peptidyl-prolyl cis-trans isomerase FKBP2 isoform X2 (XP_005660807) in Sus scrofa

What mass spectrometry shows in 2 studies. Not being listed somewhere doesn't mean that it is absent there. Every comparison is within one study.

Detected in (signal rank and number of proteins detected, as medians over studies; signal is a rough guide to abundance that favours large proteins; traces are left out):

• adenohypophysis — rank 600 of 2600 (1 study)
• liver — rank 770 of 1500 (1 study)

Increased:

• GHR knockout vs wild type [adenohypophysis of 6-month-old pigs]: 2.2x (n=4)